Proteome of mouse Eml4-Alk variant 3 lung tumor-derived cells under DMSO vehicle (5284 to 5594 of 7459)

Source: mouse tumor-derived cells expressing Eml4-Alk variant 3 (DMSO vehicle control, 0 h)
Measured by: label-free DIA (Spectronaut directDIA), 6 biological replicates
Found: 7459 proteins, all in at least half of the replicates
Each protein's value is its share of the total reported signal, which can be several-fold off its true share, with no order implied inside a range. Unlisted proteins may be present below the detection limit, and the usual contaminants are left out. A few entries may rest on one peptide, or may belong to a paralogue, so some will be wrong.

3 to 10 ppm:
Abcb8 (Mitochondrial potassium channel ATP-binding subunit)
Abhd17b (Alpha/beta hydrolase domain-containing protein 17B)
Acan (Aggrecan core protein)
Acsf3 (Malonate--CoA ligase ACSF3, mitochondrial)
Actr6 (Actin-related protein 6)
Adam17 (Disintegrin and metalloproteinase domain-containing protein 17)
Adat1 (tRNA-specific adenosine deaminase 1)
Adgrl3 (Adhesion G protein-coupled receptor L3)
Agpat2 (1-acyl-sn-glycerol-3-phosphate acyltransferase beta)
Aida (Axin interactor, dorsalization-associated protein)
Akap13 (A-kinase anchor protein 13)
Akirin2 (Akirin-2)
Alkbh8 (tRNA (carboxymethyluridine(34)-5-O)-methyltransferase ALKBH8)
Ankzf1 (tRNA endonuclease ANKZF1)
Ap1s2 (AP complex subunit sigma)
Ap4s1 (AP-4 complex subunit sigma-1)
Apba3 (Amyloid-beta A4 precursor protein-binding family A member 3)
App (Amyloid-beta precursor protein)
Arb2a (Cotranscriptional regulator ARB2A)
Arf1 (ADP-ribosylation factor 1)
Arhgap11a (Rho GTPase-activating protein 11A)
Arhgef28 (Rho guanine nucleotide exchange factor 28)
Arl6ip4 (ADP-ribosylation factor-like protein 6-interacting protein 4)
Arl6ip6 (ADP-ribosylation factor-like protein 6-interacting protein 6)
Arpc1a (Actin-related protein 2/3 complex subunit 1A)
Atm (Serine-protein kinase ATM)
Atp9b (Phospholipid-transporting ATPase)
Atxn3 (Ataxin-3)
Axin1 (Axin-1)
B4gat1 (Beta-1,4-glucuronyltransferase 1)
Bacc1 (BPTF-associated chromatin complex component 1)
Bag4 (BAG family molecular chaperone regulator 4)
Bbln (Bublin coiled-coil protein)
Bbx (HMG box transcription factor BBX)
Bclaf3 (BCLAF1 and THRAP3 family member 3)
Bend3 (BEN domain-containing protein 3)
Bet1 (BET1 homolog)
Bloc1s3 (Biogenesis of lysosome-related organelles complex 1 subunit 3)
Bnip2 (BCL2/adenovirus E1B 19 kDa protein-interacting protein 2)
Bptf (Bromodomain PHD finger transcription factor)
Brwd1 (Bromodomain and WD repeat-containing protein 1)
Bub1 (Mitotic checkpoint serine/threonine-protein kinase BUB1)
Bud13 (BUD13 homolog)
Casp1 (Caspase-1)
Ccdc149 (Coiled-coil domain-containing 149)
Ccdc88a (Girdin)
Ccny (Cyclin-Y)
Ccnyl1 (Cyclin-Y-like protein 1)
Cdc37l1 (Hsp90 co-chaperone Cdc37-like 1)
Cdc42ep4 (Cdc42 effector protein 4)
Cdca5 (Sororin)
Cdkal1 (Threonylcarbamoyladenosine tRNA methylthiotransferase)
Chmp7 (Charged multivesicular body protein 7)
Chtf18 (Chromosome transmission fidelity protein 18 homolog)
Clcn7 (H(+)/Cl(-) exchange transporter 7)
Clp1 (Polyribonucleotide 5'-hydroxyl-kinase Clp1)
Clptm1l (Lipid scramblase CLPTM1L)
Cmtm6 (CKLF-like MARVEL transmembrane domain-containing protein 6)
Cnnm3 (Metal transporter CNNM3)
Cnot8 (CCR4-NOT transcription complex subunit 8)
Cog1 (Conserved oligomeric Golgi complex subunit 1)
Col5a1 (Collagen alpha-1(V) chain)
Commd1 (COMM domain-containing protein 1)
Coro2a (Coronin-2A)
Crbn (Protein cereblon)
Ctcf (Transcriptional repressor CTCF)
Ctdspl2 (CTD small phosphatase-like protein 2)
Ctu1 (Cytoplasmic tRNA 2-thiolation protein 1)
Cyb561d2 (Transmembrane reductase CYB561D2)
Cyp4f14 (Leukotriene-B4 omega-hydroxylase 3)
D2hgdh (D-2-hydroxyglutarate dehydrogenase, mitochondrial)
Dab2ip (Disabled homolog 2-interacting protein)
Ddx10 (Probable ATP-dependent RNA helicase DDX10)
Ddx55 (ATP-dependent RNA helicase DDX55)
Ddx59 (Probable ATP-dependent RNA helicase DDX59)
Dhrs4 (Dehydrogenase/reductase SDR family member 4)
Diaph3 (Protein diaphanous homolog 3)
Dlg5 (Disks large homolog 5)
Dmxl1 (DmX-like protein 1)
Dna2 (DNA replication ATP-dependent helicase/nuclease DNA2)
Dnah17 (Dynein axonemal heavy chain 17)
Dnajc5 (DnaJ homolog subfamily C member 5)
Dnlz (DNL-type zinc finger protein)
Dnttip1 (Deoxynucleotidyltransferase terminal-interacting protein 1)
Dock4 (Dedicator of cytokinesis protein 4)
Dpcd (Protein DPCD)
Dpy30 (Protein dpy-30 homolog)
Dsn1 (Kinetochore-associated protein DSN1 homolog)
Dusp12 (Dual specificity protein phosphatase 12)
Dvl3 (Segment polarity protein dishevelled homolog DVL-3)
Dynlt3 (Dynein light chain Tctex-type 3)
Eef1akmt2 (EEF1A lysine methyltransferase 2)
Eef2kmt (Protein-lysine N-methyltransferase EEF2KMT)
Eif4g3 (Eukaryotic translation initiation factor 4 gamma 3)
Elk3 (ETS domain-containing protein Elk-3)
Eola1 (Protein EOLA1)
Epb41l5 (Band 4.1-like protein 5)
Epha4 (Ephrin type-A receptor 4)
Ercc2 (General transcription and DNA repair factor IIH helicase subunit XPD)
Ercc3 (General transcription and DNA repair factor IIH helicase/translocase subunit XPB)
Erlec1 (Endoplasmic reticulum lectin 1)
Esrp2 (Epithelial splicing regulatory protein 2)
Exd2 (Exonuclease 3'-5' domain-containing protein 2)
Exoc6b (Exocyst complex component 6B)
Exosc5 (Exosome complex component RRP46)
Fam118a (Protein FAM118A)
Fam162a (Protein FAM162A)
Fam83h (Protein FAM83H)
Fbln2 (Fibulin-2)
Fbxl15 (F-box/LRR-repeat protein 15)
Fbxl8 (F-box/LRR-repeat protein 8)
Fcf1 (rRNA-processing protein FCF1 homolog)
Fkbp7 (Peptidyl-prolyl cis-trans isomerase FKBP7)
Fnbp1 (Formin-binding protein 1)
Foxk2 (Forkhead box protein K2)
Foxred1 (FAD-dependent oxidoreductase domain-containing protein 1)
Fsaf1 (40S small subunit processome assembly factor 1)
Gabpb1 (GA-binding protein subunit beta-1)
Gcc2 (GRIP and coiled-coil domain-containing protein 2)
Gcfc2 (Intron Large complex component GCFC2)
Ggct (Gamma-glutamylcyclotransferase)
Gm10358 (Glyceraldehyde-3-phosphate dehydrogenase)
Gm28778 (ORM1-like protein 1)
Gm50478 (Predicted gene, 50478)
Golga1 (Golgin subfamily A member 1)
Golga4 (Golgin subfamily A member 4)
Golgb1 (Golgi autoantigen, golgin subfamily b, macrogolgin 1)
Gopc (Golgi-associated PDZ and coiled-coil motif-containing protein)
Gpbp1 (Vasculin)
Gpr39 (G-protein coupled receptor 39)
Gprc5b (G-protein coupled receptor family C group 5 member B)
Gripap1 (GRIP1-associated protein 1)
Gtf2h2 (General transcription factor IIH subunit 2)
Gtf2h4 (General transcription factor IIH subunit 4)
Gtse1 (G2 and S phase-expressed protein 1)
Haus1 (HAUS augmin-like complex subunit 1)
Hdac5 (Histone deacetylase 5)
Heatr5a (HEAT repeat-containing protein 5A)
Hexa (Beta-hexosaminidase subunit alpha)
Hnmt (Histamine N-methyltransferase)
Hpdl (4-hydroxyphenylpyruvate dioxygenase-like protein)
Hsd17b7 (3-keto-steroid reductase/17-beta-hydroxysteroid dehydrogenase 7)
Hsdl1 (Inactive hydroxysteroid dehydrogenase-like protein 1)
Hsdl2 (Hydroxysteroid dehydrogenase-like protein 2)
Hspg2 (Basement membrane-specific heparan sulfate proteoglycan core protein)
Hyal2 (Hyaluronidase-2)
Iah1 (Isoamyl acetate-hydrolyzing esterase 1 homolog)
Ifrd1 (Interferon-related developmental regulator 1)
Ift46 (Intraflagellar transport protein 46 homolog)
Igf2 (Insulin-like growth factor 2)
Ikbip (Inhibitor of nuclear factor kappa-B kinase-interacting protein)
Ikbkb (Inhibitor of nuclear factor kappa-B kinase subunit beta)
Insr (Insulin receptor)
Jmy (Junction-mediating and -regulatory protein)
Jund (Transcription factor JunD)
Kat14 (Cysteine-rich protein 2-binding protein)
Klhdc2 (Kelch domain-containing protein 2)
Krtcap2 (Dolichyl-diphosphooligosaccharide--protein glycosyltransferase subunit KCP2)
Ksr1 (Kinase suppressor of Ras 1)
Lama4 (Laminin subunit alpha-4)
Lemd3 (Inner nuclear membrane protein Man1)
Letmd1 (LETM1 domain-containing protein 1)
Lmbrd1 (Lysosomal cobalamin transport escort protein LMBD1)
Mab21l4 (Protein mab-21-like 4)
Macir (Macrophage immunometabolism regulator)
Mad2l1bp (MAD2L1-binding protein)
Mapk7 (Mitogen-activated protein kinase 7)
Mapkap1 (Target of rapamycin complex 2 subunit MAPKAP1)
Mcm3ap (Germinal-center associated nuclear protein)
Med6 (Mediator of RNA polymerase II transcription subunit 6)
Mff (Mitochondrial fission factor)
Miga2 (Mitoguardin 2)
Mipep (Mitochondrial intermediate peptidase)
Mkrn2 (E3 ubiquitin-protein ligase makorin-2)
Mllt1 (Btk-PH-domain binding protein)
Mnd1 (Meiotic nuclear division protein 1 homolog)
Mocs2 (Molybdopterin synthase catalytic subunit)
Morc4 (MORC family CW-type zinc finger protein 4)
Mrps18a (Large ribosomal subunit protein mL66)
Mtcl2 (Microtubule cross-linking factor 2)
Mtf2 (Metal-response element-binding transcription factor 2)
Mtfr1 (Mitochondrial fission regulator 1)
Mtg1 (Mitochondrial ribosome-associated GTPase 1)
Mthfsd (Methenyltetrahydrofolate synthase domain-containing protein)
Mto1 (5-taurinomethyluridine-[tRNA] synthase subunit MTO1, mitochondrial)
Mtrr (Methionine synthase reductase)
Mxra8 (Matrix remodeling-associated protein 8)
Nabp2 (SOSS complex subunit B1)
Nars2 (Asparaginyl-tRNA synthetase)
Natd1 (Protein NATD1)
Ndfip2 (NEDD4 family-interacting protein 2)
Nf1 (Neurofibromin)
Ngrn (Neugrin)
Nherf2 (Na(+)/H(+) exchange regulatory cofactor NHE-RF2)
Nol8 (Nucleolar protein 8)
Nr3c1 (Glucocorticoid receptor)
Ntaq1 (Protein N-terminal glutamine amidohydrolase)
Nxf3 (Nuclear RNA export factor 3)
Ophn1 (Oligophrenin-1)
Oplah (5-oxoprolinase)
Pagr1a (PAXIP1-associated glutamate-rich protein 1A)
Pan3 (PAN2-PAN3 deadenylation complex subunit Pan3)
Pcdhgc3 (Protocadherin gamma C3)
Pcf11 (Pre-mRNA cleavage complex 2 protein Pcf11)
Pdss2 (All trans-polyprenyl-diphosphate synthase PDSS2)
Pfn2 (Profilin-2)
Pgghg (Protein-glucosylgalactosylhydroxylysine glucosidase)
Phldb1 (Pleckstrin homology-like domain family B member 1)
Pias2 (E3 SUMO-protein ligase PIAS2)
Pign (GPI ethanolamine phosphate transferase 1)
Pisd (Phosphatidylserine decarboxylase proenzyme, mitochondrial)
Pithd1 (PITH domain-containing protein 1)
Pitpnc1 (Cytoplasmic phosphatidylinositol transfer protein 1)
Pkig (cAMP-dependent protein kinase inhibitor gamma)
Plekhh3 (Pleckstrin homology domain-containing family H member 3)
Ppp1r12c (Protein phosphatase 1 regulatory subunit 12C)
Prr11 (Proline-rich protein 11)
Psmb10 (Proteasome subunit beta type-10)
Pstk (L-seryl-tRNA(Sec) kinase)
Ptdss1 (Phosphatidylserine synthase 1)
Ptprj (Receptor-type tyrosine-protein phosphatase eta)
Q5XFZ0 (UPF0711 protein C18orf21 homolog)
Q80WR5 (UPF0688 protein C1orf174 homolog)
Q8C3W1 (Uncharacterized protein C1orf198 homolog)
Qpctl (Glutaminyl-peptide cyclotransferase-like protein)
Rab27a (Ras-related protein Rab-27A)
Rab3a (Ras-related protein Rab-3A)
Rab3b (Ras-related protein Rab-3B)
Rbl1 (Retinoblastoma-like protein 1)
Rbm34 (RNA-binding protein 34)
Rbmx2 (RNA-binding motif protein, X-linked 2)
Rce1 (CAAX prenyl protease 2)
Rdh13 (Retinol dehydrogenase 13)
Rlig1 (RNA ligase 1)
Rnaset2a/Rnaset2b (Ribonuclease T2-A)
Rnf13 (E3 ubiquitin-protein ligase RNF13)
Rpf1 (Ribosome production factor 1)
Rpp14 (Ribonuclease P protein subunit p14)
Rpusd4 (Pseudouridylate synthase RPUSD4, mitochondrial)
Rrn3 (RNA polymerase I-specific transcription initiation factor RRN3)
Rsbn1 (Lysine-specific demethylase 9)
S100a1 (Protein S100)
Sac3d1 (SAC3 domain-containing protein 1)
Sap30 (Histone deacetylase complex subunit SAP30)
Sapcd2 (Suppressor APC domain-containing protein 2)
Scly (Selenocysteine lyase)
Sdhaf1 (Succinate dehydrogenase assembly factor 1, mitochondrial)
Selenoh (Selenoprotein H)
Serping1 (Plasma protease C1 inhibitor)
Sfswap (Splicing factor, suppressor of white-apricot homolog)
Sgo2a (Shugoshin 2A)
Sh2b1 (SH2B adapter protein 1)
Sh3d19 (SH3 domain-containing protein 19)
Sharpin (Sharpin)
Shroom3 (Protein Shroom3)
Sigirr (Single Ig IL-1-related receptor)
Slc12a6 (Solute carrier family 12 member 6)
Slc20a1 (Sodium-dependent phosphate transporter 1)
Slc23a2 (Solute carrier family 23 member 2)
Slc38a1 (Sodium-coupled neutral amino acid symporter 1)
Slc4a4 (Electrogenic sodium bicarbonate cotransporter 1)
Slc5a6 (Sodium-dependent multivitamin transporter)
Slc9a6 (Sodium/hydrogen exchanger 6)
Spdl1 (Protein Spindly)
St3gal2 (CMP-N-acetylneuraminate-beta-galactosamide-alpha-2,3-sialyltransferase 2)
St3gal5 (Lactosylceramide alpha-2,3-sialyltransferase)
Stard13 (StAR-related lipid transfer protein 13)
Stard7 (StAR-related lipid transfer protein 7, mitochondrial)
Stk17b (Serine/threonine-protein kinase 17B)
Stk38l (Serine/threonine-protein kinase 38-like)
Syngr1 (Synaptogyrin-1)
Tbc1d22a (TBC1 domain family member 22A)
Tcf3 (Transcription factor E2-alpha)
Tcirg1 (V-type proton ATPase subunit a)
Telo2 (Telomere length regulation protein TEL2 homolog)
Terf2 (Telomeric repeat-binding factor 2)
Tfb2m (Dimethyladenosine transferase 2, mitochondrial)
Tgs1 (Trimethylguanosine synthase)
Thnsl1 (Threonine synthase-like 1)
Tle5 (TLE family member 5)
Tmem223 (Transmembrane protein 223)
Tnks (Poly [ADP-ribose] polymerase tankyrase-1)
Tnrc6b (Trinucleotide repeat-containing gene 6B protein)
Tpcn1 (Two pore calcium channel protein 1)
Tprn (Taperin)
Trappc6b (Trafficking protein particle complex subunit 6B)
Trappc8 (Trafficking protein particle complex 8)
Trim65 (E3 ubiquitin-protein ligase TRIM65)
Trio (Triple functional domain protein)
Trmt11 (tRNA (guanine(10)-N(2))-methyltransferase TRMT11)
Ttc38 (Tetratricopeptide repeat protein 38)
Ttc5 (Tetratricopeptide repeat protein 5)
Ttpal (Alpha-tocopherol transfer protein-like)
Ube2j2 (Ubiquitin-conjugating enzyme E2 J2)
Ubxn6 (UBX domain-containing protein 6)
Uqcr11 (Cytochrome b-c1 complex subunit 10)
Usf2 (Upstream stimulatory factor 2)
Wdfy3 (WD repeat and FYVE domain-containing protein 3)
Wdr53 (WD repeat-containing protein 53)
Wdr54 (WD repeat-containing protein 54)
Yaf2 (YY1-associated factor 2)
Zc3h18 (Zinc finger CCCH domain-containing protein 18)
Zc3h7a (Zinc finger CCCH type-containing 7 A)
Zdhhc5 (Palmitoyltransferase ZDHHC5)
Zfand3 (AN1-type zinc finger protein 3)
Zfp91 (E3 ubiquitin-protein ligase ZFP91)
Zgpat (Zinc finger CCCH-type with G patch domain-containing protein)
Zmynd11 (Zinc finger MYND domain-containing protein 11)
Znf281 (Zinc finger protein 281)
Znf330 (Zinc finger protein 330)
Znf598 (E3 ubiquitin-protein ligase ZNF598)